== Human 2-cell embryos compared with germinal vesicle oocytes: proteome changes ==

This comparison sets whole human 2-cell embryos against immature germinal vesicle oocytes, both obtained as discarded material from in vitro fertilization. Between these stages the oocyte completes meiosis, is fertilized and divides once. During this time maternal proteins are remodelled and degraded, while the embryonic genome is not yet broadly active.

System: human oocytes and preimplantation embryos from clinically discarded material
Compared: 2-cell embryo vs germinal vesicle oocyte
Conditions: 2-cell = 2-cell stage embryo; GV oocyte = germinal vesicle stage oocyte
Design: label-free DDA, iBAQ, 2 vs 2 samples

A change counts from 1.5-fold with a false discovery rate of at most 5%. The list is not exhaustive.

Of 3814 proteins tested, 28 were higher and 39 lower in “2-cell” than in “GV oocyte”.

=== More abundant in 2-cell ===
gene name,accession,name,factor,replicates agreeing,q
WEE2,P0C1S8,Wee1-like protein kinase 2,130x,2/2,0.04
ACCSL,Q4AC99,Probable inactive 1-aminocyclopropane-1-carboxylate synthase-like protein 2,55x,2/2,0.04
CMTR1,Q8N1G2,Cap-specific mRNA (nucleoside-2'-O-)-methyltransferase 1,28x,2/2,0.03
KIF14,Q15058,Kinesin-like protein KIF14,22x,2/2,0.02
PPP1R12A,O14974,Protein phosphatase 1 regulatory subunit 12A,22x,2/2,0.04
ACTL8,Q9H568,Actin-like protein 8,22x,2/2,0.008
GRB7,Q14451,Growth factor receptor-bound protein 7,20x,2/2,0.03
ALDH18A1,P54886,Delta-1-pyrroline-5-carboxylate synthase,18x,2/2,0.03
CORO1B,Q9BR76,Coronin-1B,17x,2/2,0.03
MAP2K1,Q02750,Dual specificity mitogen-activated protein kinase kinase 1,16x,2/2,0.02
PROSER1,Q86XN7,Proline and serine-rich protein 1,15x,2/2,0.04
UNG,P13051,Uracil-DNA glycosylase,12x,2/2,0.02
RBBP7,Q16576,Histone-binding protein RBBP7,11x,2/2,0.008
SIN3A,Q96ST3,Paired amphipathic helix protein Sin3a,8.3x,2/2,0.04
LAMP2,P13473,Lysosome-associated membrane glycoprotein 2,8.3x,2/2,0.04
CARMIL1,Q5VZK9,F-actin-uncapping protein LRRC16A,7.8x,2/2,0.04
PCNA,P12004,Proliferating cell nuclear antigen,7.4x,2/2,0.02
LIMA1,Q9UHB6,LIM domain and actin-binding protein 1,6.9x,2/2,0.02
BCL2L10,Q9HD36,Bcl-2-like protein 10,5.8x,2/2,0.03
UBE2T,Q9NPD8,Ubiquitin-conjugating enzyme E2 T,4.3x,2/2,0.05
TACC3,Q9Y6A5,Transforming acidic coiled-coil-containing protein 3,4.1x,2/2,0.02
H2BC14/H2BC13/H2BC15/…,Q99879,Histone H2B type 1-M,3.9x,2/2,0.01
NLRP4,Q96MN2,"NACHT, LRR and PYD domains-containing protein 4",3.8x,2/2,0.03
TUBA1A,Q71U36,Tubulin alpha-1A chain,3.7x,2/2,0.03
AURKA,O14965,Aurora kinase A,3.1x,2/2,0.05
H2AC14/H2AC12/H2AC11/…,Q99878,Histone H2A type 1-J,2.7x,2/2,0.04
MRPL24,Q96A35,Large ribosomal subunit protein uL24m,2.6x,2/2,0.04
DLST,P36957,"Dihydrolipoyllysine-residue succinyltransferase component of 2-oxoglutarate dehydrogenase complex, mitochondrial",1.8x,2/2,0.05

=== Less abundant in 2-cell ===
gene,protein id,name,factor,replicates agreeing,q
TDRKH,Q9Y2W6,Tudor and KH domain-containing protein,210x,2/2,0.008
UGGT2,Q9NYU1,UDP-glucose:glycoprotein glucosyltransferase 2,210x,2/2,0.008
CORO1A,P31146,Coronin-1A,87x,2/2,0.008
HPS6,Q86YV9,BLOC-2 complex member HPS6,47x,2/2,0.009
VLDLR,P98155,Very low-density lipoprotein receptor,43x,2/2,0.02
PLXDC2,Q6UX71,Plexin domain-containing protein 2,27x,2/2,0.05
UBAP2,Q5T6F2,Ubiquitin-associated protein 2,23x,2/2,0.02
FLOT2,Q14254,Flotillin-2,18x,2/2,0.04
MCAM,P43121,Cell surface glycoprotein MUC18,17x,2/2,0.04
RPL27,P61353,Large ribosomal subunit protein eL27,16x,2/2,0.01
PHKA2,P46019,"Phosphorylase b kinase regulatory subunit alpha, liver isoform",15x,2/2,0.04
ZP4,Q12836,Zona pellucida sperm-binding protein 4,11x,2/2,0.008
IGFBP6,P24592,Insulin-like growth factor-binding protein 6,11x,2/2,0.02
CHGA,P10645,Chromogranin-A,10x,2/2,0.03
COCH,O43405,Cochlin,9.1x,2/2,0.009
MEA1,Q16626,Male-enhanced antigen 1,9x,2/2,0.03
DAZAP1,Q96EP5,DAZ-associated protein 1,7.8x,2/2,0.04
YBX1,P67809,Y-box-binding protein 1,6.8x,2/2,0.008
SRP54,P61011,Signal recognition particle subunit SRP54,6.4x,2/2,0.02
ASTL,Q6HA08,Astacin-like metalloendopeptidase,6.3x,2/2,0.008
YBX2,Q9Y2T7,Y-box-binding protein 2,5.9x,2/2,0.008
RPS27/RPS27L,P42677,Small ribosomal subunit protein eS27,5.6x,2/2,0.04
RPL32,P62910,Large ribosomal subunit protein eL32,5.5x,2/2,0.03
MAN2C1,Q9NTJ4,Alpha-mannosidase 2C1,5.1x,2/2,0.03
ESRP2,Q9H6T0,Epithelial splicing regulatory protein 2,4.7x,2/2,0.05
BMP15,O95972,Bone morphogenetic protein 15,4.3x,2/2,0.04
PRAF2,O60831,PRA1 family protein 2,4x,2/2,0.04
GDF9,O60383,Growth/differentiation factor 9,3.8x,2/2,0.02
EIF4ENIF1,Q9NRA8,Eukaryotic translation initiation factor 4E transporter,3.7x,2/2,0.04
AKAP1,Q92667,"A-kinase anchor protein 1, mitochondrial",3.2x,2/2,0.04
FN1,P02751,Fibronectin,3.2x,2/2,0.05
ZP2,Q05996,Zona pellucida sperm-binding protein 2,3x,2/2,0.05
CEP112,Q8N8E3,Centrosomal protein of 112 kDa,2.9x,2/2,0.04
FLAD1,Q8NFF5,FAD synthase,2.9x,2/2,0.04
PATL2,C9JE40,Protein PAT1 homolog 2,2.7x,2/2,0.04
RCN2,Q14257,Reticulocalbin-2,2.5x,2/2,0.03
RPS19,P39019,Small ribosomal subunit protein eS19,2.4x,2/2,0.04
LSM14B,Q9BX40,Protein LSM14 homolog B,2.3x,2/2,0.03
MYCBP,Q99417,c-Myc-binding protein,2.3x,2/2,0.03

Proteins made by the growing oocyte, such as the secreted growth factors GDF9 and BMP15, the zona pellucida protein ZP4, the cortical granule protease ASTL and the maternal mRNA-binding protein YBX2, are lower in 2-cell embryos. Proteins tied to cell-cycle progression and DNA replication, such as WEE2, PCNA and AURKA, are higher, as are core histones H2A and H2B. Discarded embryos may be developmentally compromised, which could contribute to some of these differences.